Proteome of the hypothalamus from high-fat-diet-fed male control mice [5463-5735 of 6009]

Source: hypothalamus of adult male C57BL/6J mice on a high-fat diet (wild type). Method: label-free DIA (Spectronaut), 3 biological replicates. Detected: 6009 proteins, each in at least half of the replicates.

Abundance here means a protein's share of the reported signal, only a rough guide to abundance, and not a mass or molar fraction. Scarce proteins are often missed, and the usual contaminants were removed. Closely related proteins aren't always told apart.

rank	gene name	name	share (ppm)	seen in
5463	Mtr	Methionine synthase	3.5	3/3
5464	Abcb6	ATP-binding cassette sub-family B member 6	3.5	3/3
5465	Tafazzin	Tafazzin	3.5	3/3
5466	Esam	Endothelial cell-selective adhesion molecule	3.5	3/3
5467	Slc6a5	Isoform of Q761V0, Sodium- and chloride-dependent glycine transporter 2	3.5	3/3
5468	Ptprf	Receptor-type tyrosine-protein phosphatase F	3.5	3/3
5469	Slc20a2	Sodium-dependent phosphate transporter 2	3.5	3/3
5470	Map3k5	Mitogen-activated protein kinase kinase kinase 5	3.5	3/3
5471	Ppp4r1	Serine/threonine-protein phosphatase 4 regulatory subunit 1	3.5	3/3
5472	Erich5	Glutamate-rich protein 5	3.5	3/3
5473	Abl1	Tyrosine-protein kinase ABL1	3.5	3/3
5474	Sec24d	Sec24-related gene family, member D (S. cerevisiae)	3.5	3/3
5475	Gigyf2	GRB10-interacting GYF protein 2	3.5	3/3
5476	Samd4a	Protein Smaug homolog 1	3.5	3/3
5477	Adrm1	Proteasomal ubiquitin receptor ADRM1	3.5	3/3
5478	Slc25a21	Mitochondrial 2-oxodicarboxylate carrier	3.4	3/3
5479	Cdk5rap3	CDK5 regulatory subunit-associated protein 3	3.4	3/3
5480	Rpap1	RNA polymerase II-associated protein 1	3.4	3/3
5481	Gramd2b	GRAM domain-containing protein 2B	3.4	3/3
5482	Tmlhe	Trimethyllysine dioxygenase, mitochondrial	3.4	3/3
5483	Hexim2	Protein HEXIM2	3.4	3/3
5484	Klkb1	Plasma kallikrein	3.4	3/3
5485	Nat8	N-acetyltransferase 8	3.4	2/3
5486	Sptlc2	Serine palmitoyltransferase 2	3.4	3/3
5487	Faah	Fatty-acid amide hydrolase 1	3.4	3/3
5488	Usp29	Ubiquitin carboxyl-terminal hydrolase 29	3.4	3/3
5489	Med1	Mediator of RNA polymerase II transcription subunit 1	3.4	3/3
5490	Itgb5	Integrin beta-5	3.4	3/3
5491	Snx25	Isoform of Q3ZT31, Sorting nexin-25	3.4	3/3
5492	Acad12	Acyl-Coenzyme A dehydrogenase family, member 12	3.4	3/3
5493	Ap1ar	Isoform of E9PYF7, Adaptor-related protein complex 1-associated regulatory protein	3.3	3/3
5494	Inpp4b	Isoform of Q6P1Y8, Phosphatidylinositol-3,4-bisphosphate 4-phosphatase	3.3	3/3
5495	Tor1b	Torsin-1B	3.3	3/3
5496	Rsu1	Ras suppressor protein 1	3.3	3/3
5497	Stag2	Cohesin subunit SA-2	3.3	3/3
5498	Minpp1	Multiple inositol polyphosphate phosphatase 1	3.3	3/3
5499	B3galnt1	UDP-GalNAc:beta-1,3-N-acetylgalactosaminyltransferase 1	3.3	3/3
5500	Cemip2	Cell surface hyaluronidase	3.3	3/3
5501	Flrt2	Leucine-rich repeat transmembrane protein FLRT2	3.3	3/3
5502	Trmt1	tRNA (guanine(26)-N(2))-dimethyltransferase	3.3	3/3
5503	Stambpl1	AMSH-like protease	3.3	3/3
5504	Usp12	Ubiquitin carboxyl-terminal hydrolase 12	3.3	3/3
5505	Ring1	E3 ubiquitin-protein ligase RING1	3.3	3/3
5506	Tmem132a	Transmembrane protein 132A	3.3	3/3
5507	Creld2	Protein disulfide isomerase Creld2	3.3	3/3
5508	Afg3l1	Mitochondrial inner membrane m-AAA protease component AFG3L1	3.3	3/3
5509	Parp9	Protein mono-ADP-ribosyltransferase PARP9	3.3	3/3
5510	Mtrex	Exosome RNA helicase MTR4	3.3	3/3
5511	Znfx1	NFX1-type zinc finger-containing protein 1	3.3	3/3
5512	Ctdp1	RNA polymerase II subunit A C-terminal domain phosphatase	3.3	3/3
5513	Limd1	LIM domain-containing protein 1	3.3	3/3
5514	Echdc3	Enoyl-CoA hydratase domain-containing protein 3, mitochondrial	3.3	2/3
5515	Ikbkb	Inhibitor of nuclear factor kappa-B kinase subunit beta	3.3	3/3
5516	Ppt2	Lysosomal thioesterase PPT2	3.3	3/3
5517	Kcnj6	G protein-activated inward rectifier potassium channel 2	3.2	3/3
5518	Cep131	Centrosomal protein of 131 kDa	3.2	3/3
5519	Kank2	KN motif and ankyrin repeat domain-containing protein 2	3.2	3/3
5520	Retreg3	Reticulophagy regulator 3	3.2	3/3
5521	Rabl3	Rab-like protein 3	3.2	3/3
5522	Trmt61a	tRNA (adenine(58)-N(1))-methyltransferase catalytic subunit TRMT61A	3.2	3/3
5523	Kank1	KN motif and ankyrin repeat domains 1	3.2	2/3
5524	Fam234b	Protein FAM234B	3.2	3/3
5525	Sfxn4	Sideroflexin-4	3.2	3/3
5526	Nrip3	Nuclear receptor-interacting protein 3	3.2	3/3
5527	Prkcb	Protein kinase C beta type	3.2	3/3
5528	Usp33	Ubiquitin carboxyl-terminal hydrolase 33	3.2	3/3
5529	Gch1	GTP cyclohydrolase 1	3.2	3/3
5530	Znf598	E3 ubiquitin-protein ligase ZNF598	3.2	3/3
5531	Sbf2	Myotubularin-related protein 13	3.2	3/3
5532	Ina	Alpha-internexin	3.2	3/3
5533	Ighv1-31	Ig-like domain-containing protein	3.1	3/3
5534	Yeats4	YEATS domain-containing protein 4	3.1	3/3
5535	Fyco1	FYVE and coiled-coil domain-containing protein 1	3.1	3/3
5536	Bbox1	Gamma-butyrobetaine dioxygenase	3.1	3/3
5537	Vrk3	Serine/threonine-protein kinase VRK3	3.1	3/3
5538	Ralgps2	Ras-specific guanine nucleotide-releasing factor RalGPS2	3.1	3/3
5539	Rex1bd	Required for excision 1-B domain-containing protein	3.1	2/3
5540	Ppp1r16a	Protein phosphatase 1 regulatory subunit 16A	3.1	3/3
5541	Abcc4	ATP-binding cassette sub-family C member 4	3.1	3/3
5542	Nudt15	Nucleotide triphosphate diphosphatase NUDT15	3.1	3/3
5543	Sgcd	Delta-sarcoglycan	3.1	3/3
5544	Rabep2	Rab GTPase-binding effector protein 2	3.1	3/3
5545	Phykpl	5-phosphohydroxy-L-lysine phospho-lyase	3.1	3/3
5546	Cdr2l	Cerebellar degeneration-related protein 2-like	3.1	3/3
5547	Slc4a7	Isoform of Q8BTY2, Anion exchange protein	3.1	3/3
5548	Orm1	Alpha-1-acid glycoprotein 1	3.1	3/3
5549	Dkk3	Dickkopf-related protein 3	3.1	3/3
5550	Ptpn3	Tyrosine-protein phosphatase non-receptor type 3	3.1	3/3
5551	Arsk	Arylsulfatase K	3.1	3/3
5552	Rxra	Retinoic acid receptor RXR-alpha	3.1	3/3
5553	Anxa1	Annexin A1	3.1	3/3
5554	Ifit3	Interferon-induced protein with tetratricopeptide repeats 3	3.1	3/3
5555	Zc3h4	Zinc finger CCCH domain-containing protein 4	3.1	3/3
5556	Cdkal1	Threonylcarbamoyladenosine tRNA methylthiotransferase	3.1	3/3
5557	Ctr9	RNA polymerase-associated protein CTR9 homolog	3.1	3/3
5558	Mdga1	MAM domain-containing glycosylphosphatidylinositol anchor protein 1	3	3/3
5559	Lsm14a	Isoform of Q8K2F8, DFDF domain-containing protein	3	3/3
5560	Clic6	Chloride intracellular channel protein 6	3	3/3
5561	Pxn	Paxillin	3	3/3
5562	Rps6kb2	Ribosomal protein S6 kinase beta-2	3	2/3
5563	Nfx1	Transcriptional repressor NF-X1	3	3/3
5564	Ipmk	Inositol polyphosphate multikinase	3	3/3
5565	Atg14	Beclin 1-associated autophagy-related key regulator	3	3/3
5566	Hsd17b7	3-keto-steroid reductase/17-beta-hydroxysteroid dehydrogenase 7	3	3/3
5567	Cers2	Ceramide synthase 2	3	3/3
5568	Mtcl1	Microtubule cross-linking factor 1	3	3/3
5569	Nup37	Nucleoporin Nup37	3	3/3
5570	Txnl4a	Thioredoxin-like protein 4A	3	3/3
5571	Iqgap2	Ras GTPase-activating-like protein IQGAP2	3	3/3
5572	Arnt2	Aryl hydrocarbon receptor nuclear translocator 2	3	3/3
5573	Tor1aip2	Torsin-1A-interacting protein 2	3	3/3
5574	Cav2	Caveolin-2	3	3/3
5575	Dock5	Dedicator of cytokinesis protein 5	3	2/3
5576	Igkv2-137	Ig kappa chain V-II region 7S34.1	3	2/3
5577	Xaf1	XIAP-associated factor 1	3	3/3
5578	Usp25	Ubiquitin carboxyl-terminal hydrolase 25	3	3/3
5579	Gldc	Glycine dehydrogenase (decarboxylating), mitochondrial	3	3/3
5580	Fars2	Phenylalanine--tRNA ligase, mitochondrial	3	3/3
5581	Nfix	Nuclear factor 1 X-type	3	3/3
5582	Lss	Lanosterol synthase	3	3/3
5583	Col14a1	Collagen alpha-1(XIV) chain	3	2/3
5584	Lpin1	Phosphatidate phosphatase LPIN1	3	3/3
5585	Mgam	Maltase-glucoamylase	3	2/3
5586	Rpusd4	Pseudouridylate synthase RPUSD4, mitochondrial	2.9	3/3
5587	Os9	Protein OS-9	2.9	3/3
5588	Atp2c1	Calcium-transporting ATPase type 2C member 1	2.9	3/3
5589	Keap1	Kelch-like ECH-associated protein 1	2.9	3/3
5590	Fbxo4	F-box only protein 4	2.9	3/3
5591	Igfbp4	Insulin-like growth factor-binding protein 4	2.9	3/3
5592	Lpcat2	Lysophosphatidylcholine acyltransferase 2	2.9	3/3
5593	Mcm3ap	Germinal-center associated nuclear protein	2.9	3/3
5594	Tmem38a	Trimeric intracellular cation channel type A	2.9	3/3
5595	Ankrd52	Serine/threonine-protein phosphatase 6 regulatory ankyrin repeat subunit C	2.9	3/3
5596	Parva	Alpha-parvin	2.9	3/3
5597	Ighg1	Isoform of P01869, Ig gamma-1 chain C region secreted form	2.9	3/3
5598	Bzw2	eIF5-mimic protein 1	2.9	3/3
5599	Lgals3	Galectin-3	2.9	3/3
5600	Gtpbp3	5-taurinomethyluridine-[tRNA] synthase subunit GTPB3, mitochondrial	2.9	3/3
5601	Ift172	Intraflagellar transport protein 172 homolog	2.9	3/3
5602	Mrpl18	Large ribosomal subunit protein uL18m	2.9	3/3
5603	Lratd2	LRAT domain-containing 1	2.9	2/3
5604	Arl5a	ADP-ribosylation factor-like protein 5A	2.9	3/3
5605	Tyw1	S-adenosyl-L-methionine-dependent tRNA 4-demethylwyosine synthase TYW1	2.9	3/3
5606	Alg9	Alpha-1,2-mannosyltransferase ALG9	2.9	3/3
5607	Aprt	Adenine phosphoribosyltransferase	2.8	3/3
5608	Gbp7	Guanylate-binding protein 7	2.8	3/3
5609	Grik2	Glutamate receptor ionotropic, kainate 2	2.8	3/3
5610	Dusp23	Dual specificity protein phosphatase 23	2.8	3/3
5611	Rigi	Antiviral innate immune response receptor RIG-I	2.8	3/3
5612	Pter	N-acetyltaurine hydrolase	2.8	3/3
5613	Ucp1	Mitochondrial brown fat uncoupling protein 1	2.8	2/3
5614	Emc9	ER membrane protein complex subunit 9	2.8	3/3
5615	Lpin2	Isoform of Q99PI5, Phosphatidate phosphatase	2.8	2/3
5616	Nacad	NAC-alpha domain-containing protein 1	2.8	3/3
5617	Dcxr	L-xylulose reductase	2.8	3/3
5618	Nat9	Alpha/beta-tubulin-N-acetyltransferase 9	2.8	3/3
5619	Alkbh8	tRNA (carboxymethyluridine(34)-5-O)-methyltransferase ALKBH8	2.8	3/3
5620	Galns	N-acetylgalactosamine-6-sulfatase	2.8	3/3
5621	Mbl1	Mannose-binding protein A	2.8	3/3
5622	Dpyd	Dihydropyrimidine dehydrogenase [NADP(+)]	2.8	3/3
5623	Notch2	Neurogenic locus notch homolog protein 2	2.8	3/3
5624	Cfb	Complement factor B	2.8	3/3
5625	Cobl	Protein cordon-bleu	2.8	3/3
5626	Afg2a	ATPase family gene 2 protein homolog A	2.8	2/3
5627	Fbxo44	Isoform of Q8BK26, F-box only protein 44	2.8	3/3
5628	Pex13	Peroxisomal membrane protein PEX13	2.8	3/3
5629	Ldlr	Low-density lipoprotein receptor	2.8	3/3
5630	H3-5/H3-3a	Histone H3.3C	2.8	3/3
5631	Stag1	Cohesin subunit SA-1	2.8	3/3
5632	Apob	Apolipoprotein B-100	2.8	3/3
5633	Apoc4	Apolipoprotein C-IV	2.8	3/3
5634	Dapk1	Death-associated protein kinase 1	2.7	3/3
5635	Nle1	Notchless protein homolog 1	2.7	3/3
5636	Ppp1r3a	Protein phosphatase 1 regulatory subunit 3A	2.7	2/3
5637	Tiam2	Rho guanine nucleotide exchange factor TIAM2	2.7	3/3
5638	Mrc1	Macrophage mannose receptor 1	2.7	3/3
5639	Frmpd4	FERM and PDZ domain-containing protein 4	2.7	3/3
5640	Gnpnat1	Glucosamine 6-phosphate N-acetyltransferase	2.7	3/3
5641	Znf592	Zinc finger protein 592	2.7	3/3
5642	Pdcd11	Protein RRP5 homolog	2.7	3/3
5643	Pogz	Pogo transposable element with ZNF domain	2.7	3/3
5644	Nudt13	NAD(P)H pyrophosphatase NUDT13, mitochondrial	2.7	3/3
5645	Crocc2	Ciliary rootlet coiled-coil protein 2	2.7	3/3
5646	Phaf1	Phagosome assembly factor 1	2.7	3/3
5647	Cyp4a14	Cytochrome P450 4A14	2.7	2/3
5648	Smg8	Nonsense-mediated mRNA decay factor SMG8	2.7	3/3
5649	Sugct	Succinyl-CoA:glutarate CoA-transferase	2.7	3/3
5650	Myo1e	Unconventional myosin-Ie	2.7	3/3
5651	Dnmbp	Dynamin-binding protein	2.7	3/3
5652	Thoc6	THO complex subunit 6 homolog	2.7	3/3
5653	Tgfbr1	TGF-beta receptor type-1	2.7	3/3
5654	Rrp1	Ribosomal RNA processing protein 1 homolog A	2.7	3/3
5655	Unc5a	Netrin receptor UNC5A	2.7	3/3
5656	Rapgef1	Isoform of Q3UHC1, Rap guanine nucleotide exchange factor (GEF) 1	2.6	3/3
5657	Larp4	La-related protein 4	2.6	2/3
5658	Pgghg	Protein-glucosylgalactosylhydroxylysine glucosidase	2.6	3/3
5659	Asb13	Ankyrin repeat and SOCS box protein 13	2.6	3/3
5660	Kcnab3	Isoform of P97382, Aldo_ket_red domain-containing protein	2.6	3/3
5661	Adam9	Disintegrin and metalloproteinase domain-containing protein 9	2.6	3/3
5662	Rai14	Ankycorbin	2.6	3/3
5663	Lcat	Phosphatidylcholine-sterol acyltransferase	2.6	3/3
5664	Mepce	7SK snRNA methylphosphate capping enzyme	2.6	3/3
5665	Gstt2	Glutathione S-transferase theta-2	2.6	3/3
5666	Mrtfa	Myocardin-related transcription factor A	2.6	3/3
5667	Pds5a	Sister chromatid cohesion protein PDS5 homolog A	2.6	3/3
5668	Eef2k	Eukaryotic elongation factor 2 kinase	2.6	3/3
5669	S100a10	Protein S100-A10	2.6	3/3
5670	Nudt18	8-oxo-dGDP phosphatase NUDT18	2.6	3/3
5671	Rrp7a	Ribosomal RNA-processing protein 7 homolog A	2.6	3/3
5672	Rb1cc1	RB1-inducible coiled-coil protein 1	2.6	3/3
5673	Ppp2r5b	Serine/threonine-protein phosphatase 2A 56 kDa regulatory subunit beta isoform	2.6	3/3
5674	Fryl	FRY-like transcription coactivator	2.6	3/3
5675	Tubgcp6	Gamma-tubulin complex component 6	2.6	3/3
5676	Kit	Mast/stem cell growth factor receptor Kit	2.6	3/3
5677	Fetub	Fetuin-B	2.6	3/3
5678	Ankh	Mineralization regulator ANKH	2.6	3/3
5679	Sympk	Symplekin	2.5	3/3
5680	Naprt	Nicotinate phosphoribosyltransferase	2.5	3/3
5681	Scamp2	Secretory carrier-associated membrane protein 2	2.5	3/3
5682	Ranbp9	Ran-binding protein 9	2.5	3/3
5683	Dock6	Dedicator of cytokinesis protein 6	2.5	3/3
5684	Cog4	Conserved oligomeric Golgi complex subunit 4	2.5	3/3
5685	Ppfibp2	Liprin-beta-2	2.5	3/3
5686	Usf1/Usf2	Upstream stimulatory factor 1	2.5	3/3
5687	Mov10	Putative helicase MOV-10	2.5	3/3
5688	Nhsl3	NHS-like protein 3	2.5	2/3
5689	Inhca	Inhibitor of carbonic anhydrase	2.5	3/3
5690	Pus7	Pseudouridylate synthase 7 homolog	2.5	3/3
5691	Zfp638	Isoform of Q61464, Zinc finger protein 638	2.5	3/3
5692	4933403O08Rik	Isoform of F6UK53, RIKEN cDNA 4933403O08 gene	2.5	3/3
5693	Bicd1	Protein bicaudal D homolog 1	2.5	3/3
5694	Ankrd44	Serine/threonine-protein phosphatase 6 regulatory ankyrin repeat subunit B	2.5	3/3
5695	Cntn1	Contactin-1	2.5	3/3
5696	Prkaa2	5'-AMP-activated protein kinase catalytic subunit alpha-2	2.5	3/3
5697	Rasip1	Ras-interacting protein 1	2.5	3/3
5698	Stx5	Syntaxin-5	2.5	3/3
5699	Tefm	Transcription elongation factor, mitochondrial	2.5	3/3
5700	Sirt4	NAD-dependent protein lipoamidase sirtuin-4, mitochondrial	2.5	3/3
5701	Lyn	Tyrosine-protein kinase Lyn	2.5	3/3
5702	Susd5	Sushi domain-containing 5	2.5	3/3
5703	Alas1	5-aminolevulinate synthase, non-specific, mitochondrial	2.5	2/3
5704	Mib2	E3 ubiquitin-protein ligase MIB2	2.5	3/3
5705	Yap1	Transcriptional coactivator YAP1	2.5	3/3
5706	Psme4	Proteasome activator complex subunit 4	2.4	3/3
5707	Aox1	Aldehyde oxidase 1	2.4	3/3
5708	Sun2	SUN domain-containing protein 2	2.4	3/3
5709	Rdh10	Retinol dehydrogenase 10	2.4	3/3
5710	Prrc2b	Isoform of Q7TPM1, BAT2_N domain-containing protein	2.4	3/3
5711	Mtif3	Translation initiation factor IF-3, mitochondrial	2.4	3/3
5712	Dhrs11	Dehydrogenase/reductase SDR family member 11	2.4	3/3
5713	Sting1	Stimulator of interferon genes protein	2.4	2/3
5714	Dzip3	E3 ubiquitin-protein ligase DZIP3	2.4	3/3
5715	Flywch1	FLYWCH-type zinc finger-containing protein 1	2.4	3/3
5716	Tspan31	Tetraspanin-31	2.4	3/3
5717	Mphosph10	U3 small nucleolar ribonucleoprotein protein MPP10	2.4	3/3
5718	Ifitm3	Interferon-induced transmembrane protein 3	2.4	3/3
5719	Stxbp2	Syntaxin-binding protein 2	2.4	2/3
5720	Oard1	ADP-ribose glycohydrolase OARD1	2.4	3/3
5721	Swap70	Switch-associated protein 70	2.4	3/3
5722	Mvd	Diphosphomevalonate decarboxylase	2.4	3/3
5723	Rrm1	Ribonucleoside-diphosphate reductase large subunit	2.4	3/3
5724	Mettl27	Isoform of Q8BGM4, Methyltransf_25 domain-containing protein	2.4	2/3
5725	Tmem53	Transmembrane protein 53	2.4	3/3
5726	Fibcd1	Fibrinogen C domain-containing protein 1	2.4	3/3
5727	Chuk	Inhibitor of nuclear factor kappa-B kinase subunit alpha	2.4	3/3
5728	Cacul1	CDK2-associated and cullin domain-containing protein 1	2.4	2/3
5729	Cyp3a11	Cytochrome P450 3A11	2.4	3/3
5730	Bbs9	Protein PTHB1	2.3	3/3
5731	Dcun1d5	DCN1-like protein 5	2.3	3/3
5732	Gprin2	GRIN_C domain-containing protein	2.3	3/3
5733	Pgm5	Phosphoglucomutase-like protein 5	2.3	3/3
5734	Dcp1a	mRNA-decapping enzyme 1A	2.3	3/3
5735	Chil3	Chitinase-like protein 3	2.3	3/3